Title: MG 15:0

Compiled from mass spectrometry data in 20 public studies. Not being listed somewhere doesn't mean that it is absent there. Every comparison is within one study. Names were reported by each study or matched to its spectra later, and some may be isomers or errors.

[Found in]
- cecal contents (Mus musculus)  3 studies
- cecum (Mus musculus)  2 studies
- blood serum (Mus musculus)  2 studies
- feces (Mus musculus)  2 studies
- colon contents (Mus musculus)  2 studies
- skeletal muscle (Bos taurus)  1 study
- MDCK cells (Canis lupus familiaris)  1 study
- feces (Homo sapiens)  1 study
- blood plasma (Homo sapiens)  1 study
- cecal contents (Mus musculus with Clostridioides difficile)  1 study
- cecum (Mus musculus with Bacteroides thetaiotaomicron)  1 study
- lung (Mus musculus)  1 study
- blood plasma (Mus musculus)  1 study
- cecum (Mus musculus with Escherichia coli)  1 study
- cultured kidney cells (Mus musculus)  1 study
- heart (Mus musculus)  1 study
- colon mucosa (Mus musculus)  1 study
- stomach contents (Mus musculus)  1 study
- proximal small intestine contents (Mus musculus)  1 study
- mid small intestine contents (Mus musculus)  1 study
- distal small intestine contents (Mus musculus)  1 study
- cerebral cortex (Mus musculus)  1 study
- gastrocnemius muscle (Mus musculus)  1 study
- right ventricle (Rattus norvegicus)  1 study
- cultured cells (Staphylococcus aureus)  1 study
- feces (microbial community with Homo sapiens)  1 study

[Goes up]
- STZ plus high-fat diet (STAM) vs control at 7 weeks of age [serum of male C57BL/6 STAM-model mice at 7 weeks of age]: 2.4x (n=5)
- specific-pathogen-free microbiota vs germ-free [feces of adult C57BL/6 mice]: 2.6x (n=6)
- ozone vs air, both on control water [lung tissue of adult male C57BL/6J mice]: 1.8x (n=8)

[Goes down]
- amoxicillin vs vehicle [luminal contents of the cecum of C57BL/6 mice]: 5.5x (n=6)
- VISA mutant 2 vs parent strain MM66 [cells of Staphylococcus aureus hVISA strain MM66]: 2.7x (n=3)
- VISA mutant 3 vs parent strain MM66 [cells of Staphylococcus aureus hVISA strain MM66]: 3.4x (n=3)